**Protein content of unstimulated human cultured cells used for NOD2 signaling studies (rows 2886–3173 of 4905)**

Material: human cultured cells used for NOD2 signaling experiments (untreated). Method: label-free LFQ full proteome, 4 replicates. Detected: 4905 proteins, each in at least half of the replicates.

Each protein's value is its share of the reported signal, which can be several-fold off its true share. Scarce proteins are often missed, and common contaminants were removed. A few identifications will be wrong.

CRELD2 (Protein disulfide isomerase CRELD2) [Q6UXH1] | 22 ppm
RAB13 (Ras-related protein Rab-13) [P51153] | 22 ppm
IRF3 (Interferon regulatory factor 3) [Q14653] | 22 ppm
COX20 (Cytochrome c oxidase assembly protein COX20, mitochondrial) [Q5RI15] | 22 ppm
MRPL28 (Large ribosomal subunit protein bL28m) [Q13084] | 22 ppm
FBXO4 (F-box only protein 4) [Q9UKT5] | 22 ppm
MYO9B (Unconventional myosin-IXb) [Q13459] | 22 ppm
CAMSAP1 (Calmodulin-regulated spectrin-associated protein 1) [Q5T5Y3] | 22 ppm
TOMM20 (Mitochondrial import receptor subunit TOM20 homolog) [Q15388] | 22 ppm, detected in 3 of 4
RAF1 (RAF proto-oncogene serine/threonine-protein kinase) [P04049] | 22 ppm
RABGAP1L (Rab GTPase-activating protein 1-like) [Q5R372] | 22 ppm
RFC1 (Replication factor C subunit 1) [P35251] | 22 ppm
ADPRS (ADP-ribosylhydrolase ARH3) [Q9NX46] | 22 ppm
DNAJC1 (DnaJ homolog subfamily C member 1) [Q96KC8] | 22 ppm
NELFE (Negative elongation factor E) [P18615] | 22 ppm
EIF4E2 (Eukaryotic translation initiation factor 4E type 2) [O60573] | 22 ppm
NSA2 (Ribosome biogenesis protein NSA2 homolog) [O95478] | 22 ppm
GOLGA8Q/GOLGA8R/GOLGA8N/… (Golgin subfamily A member 8Q) [H3BV12] | 22 ppm
NCKIPSD (NCK-interacting protein with SH3 domain) [Q9NZQ3] | 22 ppm
ERGIC3 (Endoplasmic reticulum-Golgi intermediate compartment protein 3) [Q9Y282] | 22 ppm
ATL2 (Atlastin-2) [Q8NHH9] | 22 ppm
SDE2 (Splicing regulator SDE2) [Q6IQ49] | 22 ppm, detected in 3 of 4
VIRMA (Protein virilizer homolog) [Q69YN4] | 22 ppm
OTUD6B (Deubiquitinase OTUD6B) [Q8N6M0] | 22 ppm
MAEA (E3 ubiquitin-protein transferase MAEA) [Q7L5Y9] | 22 ppm
IFITM3/IFITM1/IFITM2 (Interferon-induced transmembrane protein 3) [Q01628] | 22 ppm
NOL10 (Nucleolar protein 10) [Q9BSC4] | 22 ppm
CYB5R1 (NADH-cytochrome b5 reductase 1) [Q9UHQ9] | 22 ppm
MCU (Calcium uniporter protein, mitochondrial) [Q8NE86] | 22 ppm
PRKAG1 (5'-AMP-activated protein kinase subunit gamma-1) [P54619] | 22 ppm
NEK7 (Serine/threonine-protein kinase Nek7) [Q8TDX7] | 22 ppm
ZC3H13 (Zinc finger CCCH domain-containing protein 13) [Q5T200] | 22 ppm
RABEP2 (Rab GTPase-binding effector protein 2) [Q9H5N1] | 22 ppm
MECR (Enoyl-[acyl-carrier-protein] reductase, mitochondrial) [Q9BV79] | 22 ppm
PIK3AP1 (Phosphoinositide 3-kinase adapter protein 1) [Q6ZUJ8] | 22 ppm
REEP4 (Receptor expression-enhancing protein 4) [Q9H6H4] | 22 ppm
PTPRE (Receptor-type tyrosine-protein phosphatase epsilon) [P23469] | 22 ppm
EXOC3 (Exocyst complex component 3) [O60645] | 22 ppm
NT5C (5'(3')-deoxyribonucleotidase, cytosolic type) [Q8TCD5] | 22 ppm
ATP6AP2 (Renin receptor) [O75787] | 22 ppm
ARHGEF18 (Rho guanine nucleotide exchange factor 18) [Q6ZSZ5] | 22 ppm
RABL3 (Rab-like protein 3) [Q5HYI8] | 22 ppm
MRPL46 (Large ribosomal subunit protein mL46) [Q9H2W6] | 22 ppm
SPAST (Spastin) [Q9UBP0] | 22 ppm
ANAPC2 (Anaphase-promoting complex subunit 2) [Q9UJX6] | 22 ppm
MLKL (Mixed lineage kinase domain-like protein) [Q8NB16] | 21 ppm
NUBP2 (Cytosolic Fe-S cluster assembly factor NUBP2) [Q9Y5Y2] | 21 ppm
APLP2 (Amyloid beta precursor like protein 2) [Q06481] | 21 ppm
NDUFC2 (NADH dehydrogenase [ubiquinone] 1 subunit C2) [O95298] | 21 ppm
MRPS34 (Small ribosomal subunit protein mS34) [P82930] | 21 ppm
ZNF787 (Zinc finger protein 787) [Q6DD87] | 21 ppm
PBXIP1 (Pre-B-cell leukemia transcription factor-interacting protein 1) [Q96AQ6] | 21 ppm
DERA (Deoxyribose-phosphate aldolase) [Q9Y315] | 21 ppm
DNM1 (Dynamin-1) [Q05193] | 21 ppm
SPAG5 (Sperm-associated antigen 5) [Q96R06] | 21 ppm
NXN (Nucleoredoxin) [Q6DKJ4] | 21 ppm
UBQLN4 (Ubiquilin-4) [Q9NRR5] | 21 ppm
NDUFB3 (NADH dehydrogenase [ubiquinone] 1 beta subcomplex subunit 3) [O43676] | 21 ppm
DUS3L (tRNA-dihydrouridine(47) synthase [NAD(P)(+)]-like) [Q96G46] | 21 ppm
LTN1 (E3 ubiquitin-protein ligase listerin) [O94822] | 21 ppm
BRAT1 (Integrator complex assembly factor BRAT1) [Q6PJG6] | 21 ppm
BACC1 (BPTF-associated chromatin complex component 1) [Q8IXM2] | 21 ppm
UBE2Z (Ubiquitin-conjugating enzyme E2 Z) [Q9H832] | 21 ppm
ESS2 (Splicing factor ESS-2 homolog) [Q96DF8] | 21 ppm
CDK12 (Cyclin-dependent kinase 12) [Q9NYV4] | 21 ppm
PPP1R27 (Protein phosphatase 1 regulatory subunit 27) [Q86WC6] | 21 ppm
ALDH3A2 (Aldehyde dehydrogenase family 3 member A2) [P51648] | 21 ppm
DHFR (Dihydrofolate reductase) [P00374] | 21 ppm
PDPK1/PDPK2P (3-phosphoinositide-dependent protein kinase 1) [O15530] | 21 ppm
FNTB (Protein farnesyltransferase subunit beta) [P49356] | 21 ppm
TONSL (Tonsoku-like protein) [Q96HA7] | 21 ppm
CHMP7 (Charged multivesicular body protein 7) [Q8WUX9] | 21 ppm
UAP1 (UDP-N-acetylhexosamine pyrophosphorylase) [Q16222] | 21 ppm
SARS2 (Serine--tRNA ligase, mitochondrial) [Q9NP81] | 21 ppm
PREX1 (Phosphatidylinositol 3,4,5-trisphosphate-dependent Rac exchanger 1 protein) [Q8TCU6] | 21 ppm
RBM33 (RNA-binding protein 33) [Q96EV2] | 21 ppm
AATF (Protein AATF) [Q9NY61] | 21 ppm
IRGQ (Immunity-related GTPase family Q protein) [Q8WZA9] | 21 ppm
DDX47 (Probable ATP-dependent RNA helicase DDX47) [Q9H0S4] | 21 ppm
AAGAB (Alpha- and gamma-adaptin-binding protein p34) [Q6PD74] | 21 ppm
BABAM1 (BRISC and BRCA1-A complex member 1) [Q9NWV8] | 21 ppm
PRRC1 (Protein PRRC1) [Q96M27] | 21 ppm
UTP11 (Probable U3 small nucleolar RNA-associated protein 11) [Q9Y3A2] | 21 ppm
MAK16 (Protein MAK16 homolog) [Q9BXY0] | 21 ppm
CDC23 (Cell division cycle protein 23 homolog) [Q9UJX2] | 21 ppm
NUBP1 (Cytosolic Fe-S cluster assembly factor NUBP1) [P53384] | 21 ppm
APOBEC3C (DNA dC->dU-editing enzyme APOBEC-3C) [Q9NRW3] | 21 ppm
TRAPPC13 (Trafficking protein particle complex subunit 13) [A5PLN9] | 21 ppm
BRK1 (Protein BRICK1) [Q8WUW1] | 21 ppm
TIA1 (Cytotoxic granule associated RNA binding protein TIA1) [P31483] | 21 ppm
TOR4A (Torsin-4A) [Q9NXH8] | 21 ppm
LIMD1 (LIM domain-containing protein 1) [Q9UGP4] | 21 ppm
FOXJ3 (Forkhead box protein J3) [Q9UPW0] | 21 ppm
KEAP1 (Kelch-like ECH-associated protein 1) [Q14145] | 21 ppm
ARL1 (ADP-ribosylation factor-like protein 1) [P40616] | 21 ppm
NUDT4/NUDT11/NUDT10 (Diphosphoinositol polyphosphate phosphohydrolase 2) [Q9NZJ9] | 21 ppm
SEC24B (Protein transport protein Sec24B) [O95487] | 21 ppm
BDH1 (D-beta-hydroxybutyrate dehydrogenase, mitochondrial) [Q02338] | 21 ppm
RICTOR (Rapamycin-insensitive companion of mTOR) [Q6R327] | 21 ppm
DCP1A (mRNA-decapping enzyme 1A) [Q9NPI6] | 21 ppm
RIPK1 (Receptor-interacting serine/threonine-protein kinase 1) [Q13546] | 21 ppm
MRPL1 (Large ribosomal subunit protein uL1m) [Q9BYD6] | 20 ppm
MRPL58 (Large ribosomal subunit protein mL62) [Q14197] | 20 ppm
DIS3L2 (DIS3-like exonuclease 2) [Q8IYB7] | 20 ppm
PTRHD1 (Putative peptidyl-tRNA hydrolase PTRHD1) [Q6GMV3] | 20 ppm
UTP3 (Something about silencing protein 10) [Q9NQZ2] | 20 ppm
ADI1 (Acireductone dioxygenase) [Q9BV57] | 20 ppm
HEXIM1 (Protein HEXIM1) [O94992] | 20 ppm
NCEH1 (Neutral cholesterol ester hydrolase 1) [Q6PIU2] | 20 ppm
MAFG (Transcription factor MafG) [O15525] | 20 ppm
GGPS1 (Geranylgeranyl pyrophosphate synthase) [O95749] | 20 ppm
CDK13 (Cyclin-dependent kinase 13) [Q14004] | 20 ppm
GMFB (Glia maturation factor beta) [P60983] | 20 ppm
RNMT (mRNA cap guanine-N(7) methyltransferase) [O43148] | 20 ppm
ELMO2 (Engulfment and cell motility protein 2) [Q96JJ3] | 20 ppm
NENF (Neudesin) [Q9UMX5] | 20 ppm
TBCC (Tubulin-specific chaperone C) [Q15814] | 20 ppm
TACO1 (Translational activator of cytochrome c oxidase 1) [Q9BSH4] | 20 ppm
GMDS (GDP-mannose 4,6 dehydratase) [O60547] | 20 ppm
ARFGEF2 (Brefeldin A-inhibited guanine nucleotide-exchange protein 2) [Q9Y6D5] | 20 ppm
DDX52 (Probable ATP-dependent RNA helicase DDX52) [Q9Y2R4] | 20 ppm
NAA25 (N-alpha-acetyltransferase 25, NatB auxiliary subunit) [Q14CX7] | 20 ppm
FAM98B (Protein FAM98B) [Q52LJ0] | 20 ppm
GOLIM4 (Golgi integral membrane protein 4) [O00461] | 20 ppm
C5orf22 (UPF0489 protein C5orf22) [Q49AR2] | 20 ppm
RBBP5 (Retinoblastoma-binding protein 5) [Q15291] | 20 ppm
RAB9A (Ras-related protein Rab-9A) [P51151] | 20 ppm
PLA2G4A (Cytosolic phospholipase A2) [P47712] | 20 ppm
HIBADH (3-hydroxyisobutyrate dehydrogenase, mitochondrial) [P31937] | 20 ppm
RPP30 (Ribonuclease P protein subunit p30) [P78346] | 20 ppm
PPIL3 (Peptidyl-prolyl cis-trans isomerase-like 3) [Q9H2H8] | 20 ppm
ATM (Serine-protein kinase ATM) [Q13315] | 20 ppm
SUGP2 (SURP and G-patch domain-containing protein 2) [Q8IX01] | 20 ppm
IRAK3 (Interleukin-1 receptor-associated kinase 3) [Q9Y616] | 20 ppm
WDR46 (WD repeat-containing protein 46) [O15213] | 20 ppm
MRPL14 (Large ribosomal subunit protein uL14m) [Q6P1L8] | 20 ppm
GYG1 (Glycogenin-1) [P46976] | 20 ppm
CTDP1 (RNA polymerase II subunit A C-terminal domain phosphatase) [Q9Y5B0] | 20 ppm
COQ5 (2-methoxy-6-polyprenyl-1,4-benzoquinol methylase, mitochondrial) [Q5HYK3] | 20 ppm
MOSPD2 (Motile sperm domain-containing protein 2) [Q8NHP6] | 20 ppm
STAT5B (Signal transducer and activator of transcription 5B) [P51692] | 20 ppm
RRAGA/RRAGB (Ras-related GTP-binding protein A) [Q7L523] | 20 ppm
CTPS2 (CTP synthase 2) [Q9NRF8] | 20 ppm
RSBN1 (Lysine-specific demethylase 9) [Q5VWQ0] | 20 ppm
CRNKL1 (Crooked neck-like protein 1) [Q9BZJ0] | 20 ppm
NSMAF (Protein FAN) [Q92636] | 20 ppm
CENPC (Centromere protein C) [Q03188] | 20 ppm
SIGMAR1 (Sigma non-opioid intracellular receptor 1) [Q99720] | 20 ppm
FRY (Protein furry homolog) [Q5TBA9] | 20 ppm
PRPF38B (Pre-mRNA-splicing factor 38B) [Q5VTL8] | 20 ppm
MTMR14 (Phosphatidylinositol-3,5-bisphosphate 3-phosphatase MTMR14) [Q8NCE2] | 20 ppm
EHBP1L1 (EH domain-binding protein 1-like protein 1) [Q8N3D4] | 20 ppm
TMA16 (Translation machinery-associated protein 16) [Q96EY4] | 20 ppm, detected in 3 of 4
WTAP (Pre-mRNA-splicing regulator WTAP) [Q15007] | 20 ppm
LANCL2 (LanC-like protein 2) [Q9NS86] | 20 ppm
GPX4 (Phospholipid hydroperoxide glutathione peroxidase GPX4) [P36969] | 20 ppm
ALDH4A1 (Delta-1-pyrroline-5-carboxylate dehydrogenase, mitochondrial) [P30038] | 20 ppm
TIMM8A (Mitochondrial import inner membrane translocase subunit Tim8 A) [O60220] | 20 ppm
MRM3 (rRNA methyltransferase 3, mitochondrial) [Q9HC36] | 20 ppm
SPAG7 (Sperm-associated antigen 7) [O75391] | 20 ppm
EXOSC3 (Exosome complex component RRP40) [Q9NQT5] | 20 ppm
NFS1 (Cysteine desulfurase) [Q9Y697] | 19 ppm
EXOC1 (Exocyst complex component 1) [Q9NV70] | 19 ppm
BLTP3B (Bridge-like lipid transfer protein family member 3B) [A0JNW5] | 19 ppm
CHAF1B (Chromatin assembly factor 1 subunit B) [Q13112] | 19 ppm
C8orf82 (UPF0598 protein C8orf82) [Q6P1X6] | 19 ppm
ALDH1B1 (Aldehyde dehydrogenase X, mitochondrial) [P30837] | 19 ppm
PPP3R1 (Calcineurin subunit B type 1) [P63098] | 19 ppm, detected in 3 of 4
YME1L1 (ATP-dependent zinc metalloprotease YME1L1) [Q96TA2] | 19 ppm
DNAJC11 (DnaJ homolog subfamily C member 11) [Q9NVH1] | 19 ppm
LUC7L (Putative RNA-binding protein Luc7-like 1) [Q9NQ29] | 19 ppm
AGK (Acylglycerol kinase, mitochondrial) [Q53H12] | 19 ppm
RILPL2 (RILP-like protein 2) [Q969X0] | 19 ppm
STRN3 (Striatin-3) [Q13033] | 19 ppm
STX5 (Syntaxin-5) [Q13190] | 19 ppm
COPS7B (COP9 signalosome complex subunit 7b) [Q9H9Q2] | 19 ppm
UPF3B (Regulator of nonsense transcripts 3B) [Q9BZI7] | 19 ppm
IKBIP (Inhibitor of nuclear factor kappa-B kinase-interacting protein) [Q70UQ0] | 19 ppm
SSH3 (Protein phosphatase Slingshot homolog 3) [Q8TE77] | 19 ppm
GLA (Alpha-galactosidase A) [P06280] | 19 ppm
ARFGAP1 (ADP-ribosylation factor GTPase-activating protein 1) [Q8N6T3] | 19 ppm
FAM98A (Protein FAM98A) [Q8NCA5] | 19 ppm
PPP4R3A (Serine/threonine-protein phosphatase 4 regulatory subunit 3A) [Q6IN85] | 19 ppm
UBL5 (Ubiquitin-like protein 5) [Q9BZL1] | 19 ppm
SYNRG (Synergin gamma) [Q9UMZ2] | 19 ppm
NCDN (Neurochondrin) [Q9UBB6] | 19 ppm
QSOX2 (Sulfhydryl oxidase 2) [Q6ZRP7] | 19 ppm
RAB5A (Ras-related protein Rab-5A) [P20339] | 19 ppm
ADISSP (Adipose-secreted signaling protein) [Q9GZN8] | 19 ppm
C8orf33 (UPF0488 protein C8orf33) [Q9H7E9] | 19 ppm
NSD3 (Histone-lysine N-methyltransferase NSD3) [Q9BZ95] | 19 ppm
ZNF148 (Zinc finger protein 148) [Q9UQR1] | 19 ppm
MVK (Mevalonate kinase) [Q03426] | 19 ppm
MIA2 (Melanoma inhibitory activity protein 2) [Q96PC5] | 19 ppm
SCAMP1 (Secretory carrier-associated membrane protein 1) [O15126] | 19 ppm
ARNT (Aryl hydrocarbon receptor nuclear translocator) [P27540] | 19 ppm
NCBP3 (Nuclear cap-binding protein subunit 3) [Q53F19] | 19 ppm
DVL2 (Segment polarity protein dishevelled homolog DVL-2) [O14641] | 19 ppm
RRP15 (RRP15-like protein) [Q9Y3B9] | 19 ppm
MRPS18A (Large ribosomal subunit protein mL66) [Q9NVS2] | 19 ppm
FAM91A1 (Protein FAM91A1) [Q658Y4] | 19 ppm
GTPBP10 (GTP-binding protein 10) [A4D1E9] | 19 ppm
ZNF691 (Zinc finger protein 691) [Q5VV52] | 19 ppm
MRPL11 (Large ribosomal subunit protein uL11m) [Q9Y3B7] | 19 ppm
AARSD1 (Alanyl-tRNA editing protein Aarsd1) [Q9BTE6] | 19 ppm
LNPK (Endoplasmic reticulum junction formation protein lunapark) [Q9C0E8] | 19 ppm
UBE2G1 (Ubiquitin-conjugating enzyme E2 G1) [P62253] | 19 ppm
SSR3 (Translocon-associated protein subunit gamma) [Q9UNL2] | 19 ppm
TUT7 (Terminal uridylyltransferase 7) [Q5VYS8] | 19 ppm
NDUFB1 (NADH dehydrogenase [ubiquinone] 1 beta subcomplex subunit 1) [O75438] | 19 ppm
ACP3 (Prostatic acid phosphatase) [P15309] | 19 ppm
CNOT10 (CCR4-NOT transcription complex subunit 10) [Q9H9A5] | 19 ppm
PCID2 (PCI domain-containing protein 2) [Q5JVF3] | 19 ppm
MYL9 (Myosin regulatory light polypeptide 9) [P24844] | 19 ppm
MAN1B1 (Endoplasmic reticulum mannosyl-oligosaccharide 1,2-alpha-mannosidase) [Q9UKM7] | 19 ppm
TERF2IP (Telomeric repeat-binding factor 2-interacting protein 1) [Q9NYB0] | 19 ppm
SEC24A (Protein transport protein Sec24A) [O95486] | 19 ppm
SCYL2 (SCY1-like protein 2) [Q6P3W7] | 19 ppm
FIS1 (Mitochondrial fission 1 protein) [Q9Y3D6] | 19 ppm
CTSL (Procathepsin L) [P07711] | 19 ppm
TLR2 (Toll-like receptor 2) [O60603] | 19 ppm
PCYOX1L (Prenylcysteine oxidase 1-like) [Q8NBM8] | 19 ppm
KDM3A (Lysine-specific demethylase 3A) [Q9Y4C1] | 19 ppm
PCBD2 (Pterin-4-alpha-carbinolamine dehydratase 2) [Q9H0N5] | 18 ppm
PGPEP1 (Pyroglutamyl-peptidase 1) [Q9NXJ5] | 18 ppm
CTSA (Lysosomal protective protein) [P10619] | 18 ppm
ARFGAP3 (ADP-ribosylation factor GTPase-activating protein 3) [Q9NP61] | 18 ppm
DOK1 (Docking protein 1) [Q99704] | 18 ppm
FBXO22 (F-box only protein 22) [Q8NEZ5] | 18 ppm
PNKP (Bifunctional polynucleotide phosphatase/kinase) [Q96T60] | 18 ppm
RBCK1 (RanBP-type and C3HC4-type zinc finger-containing protein 1) [Q9BYM8] | 18 ppm
VPS33A (Vacuolar protein sorting-associated protein 33A) [Q96AX1] | 18 ppm
NDUFS7 (NADH dehydrogenase [ubiquinone] iron-sulfur protein 7, mitochondrial) [O75251] | 18 ppm
SNX9 (Sorting nexin-9) [Q9Y5X1] | 18 ppm
FBXO6 (F-box only protein 6) [Q9NRD1] | 18 ppm
COPS7A (COP9 signalosome complex subunit 7a) [Q9UBW8] | 18 ppm
GADD45GIP1 (Large ribosomal subunit protein mL64) [Q8TAE8] | 18 ppm
SNF8 (Vacuolar-sorting protein SNF8) [Q96H20] | 18 ppm
CHD3 (Chromodomain-helicase-DNA-binding protein 3) [Q12873] | 18 ppm
VIPAS39 (Spermatogenesis-defective protein 39 homolog) [Q9H9C1] | 18 ppm
NCBP2 (Nuclear cap-binding protein subunit 2) [P52298] | 18 ppm
GALM (Galactose mutarotase) [Q96C23] | 18 ppm
EMP3 (Epithelial membrane protein 3) [P54852] | 18 ppm
NOL9 (Polynucleotide 5'-hydroxyl-kinase NOL9) [Q5SY16] | 18 ppm
MEFV (Pyrin) [O15553] | 18 ppm
RXRB (Retinoic acid receptor RXR-beta) [P28702] | 18 ppm
PAK1 (Serine/threonine-protein kinase PAK 1) [Q13153] | 18 ppm
HAUS7 (HAUS augmin-like complex subunit 7) [Q99871] | 18 ppm
INTS4 (Integrator complex subunit 4) [Q96HW7] | 18 ppm
HSPBP1 (Hsp70-binding protein 1) [Q9NZL4] | 18 ppm
ZMYND8 (MYND-type zinc finger-containing chromatin reader ZMYND8) [Q9ULU4] | 18 ppm
MRPS31 (Small ribosomal subunit protein mS31) [Q92665] | 18 ppm
CLCN7 (H(+)/Cl(-) exchange transporter 7) [P51798] | 18 ppm
PIP4P1 (Type 1 phosphatidylinositol 4,5-bisphosphate 4-phosphatase) [Q86T03] | 18 ppm
LYPLAL1 (Lysophospholipase-like protein 1) [Q5VWZ2] | 18 ppm
HOOK3 (Protein Hook homolog 3) [Q86VS8] | 18 ppm
UBQLN2 (Ubiquilin-2) [Q9UHD9] | 18 ppm
IL17RA (Interleukin-17 receptor A) [Q96F46] | 18 ppm
HSF1 (Heat shock factor protein 1) [Q00613] | 18 ppm
RIOX1 (Ribosomal oxygenase 1) [Q9H6W3] | 18 ppm
ACSF2 (Medium-chain acyl-CoA ligase ACSF2, mitochondrial) [Q96CM8] | 18 ppm
ARMC1 (Armadillo repeat-containing protein 1) [Q9NVT9] | 18 ppm
PCF11 (Pre-mRNA cleavage complex 2 protein Pcf11) [O94913] | 18 ppm
ZWINT (Outer kinetochore KNL1 complex subunit ZWINT) [O95229] | 18 ppm
NFYC (Nuclear transcription factor Y subunit gamma) [Q13952] | 18 ppm
SCLY (Selenocysteine lyase) [Q96I15] | 18 ppm
EHMT1 (Histone-lysine N-methyltransferase EHMT1) [Q9H9B1] | 18 ppm
WASH3P/WASH2P/WASHC1 (Putative WAS protein family homolog 3) [C4AMC7] | 18 ppm
DGAT1 (Diacylglycerol O-acyltransferase 1) [O75907] | 18 ppm
TNFAIP2 (Tumor necrosis factor alpha-induced protein 2) [Q03169] | 18 ppm
RMDN3 (Regulator of microtubule dynamics protein 3) [Q96TC7] | 18 ppm
ZNF512 (Zinc finger protein 512) [Q96ME7] | 18 ppm
LAMTOR2 (Ragulator complex protein LAMTOR2) [Q9Y2Q5] | 18 ppm
MPG (DNA-3-methyladenine glycosylase) [P29372] | 18 ppm
ASF1A (Histone chaperone ASF1A) [Q9Y294] | 18 ppm
CLPTM1 (Putative lipid scramblase CLPTM1) [O96005] | 18 ppm
GTF3C2 (General transcription factor 3C polypeptide 2) [Q8WUA4] | 18 ppm
MGST2 (Microsomal glutathione S-transferase 2) [Q99735] | 18 ppm, detected in 3 of 4
SP100 (Nuclear autoantigen Sp-100) [P23497] | 18 ppm
ZC3HC1 (Zinc finger C3HC-type protein 1) [Q86WB0] | 18 ppm
OSBPL5 (Oxysterol-binding protein-related protein 5) [Q9H0X9] | 18 ppm
SP1 (Transcription factor Sp1) [P08047] | 18 ppm
CAP2 (Adenylyl cyclase-associated protein 2) [P40123] | 17 ppm
SETDB1 (Histone-lysine N-methyltransferase SETDB1) [Q15047] | 17 ppm
GSK3A (Glycogen synthase kinase-3 alpha) [P49840] | 17 ppm
DCTN3 (Dynactin subunit 3) [O75935] | 17 ppm
MAP2K4 (Dual specificity mitogen-activated protein kinase kinase 4) [P45985] | 17 ppm
MAGT1 (Dolichyl-diphosphooligosaccharide--protein glycosyltransferase subunit MAGT1) [Q9H0U3] | 17 ppm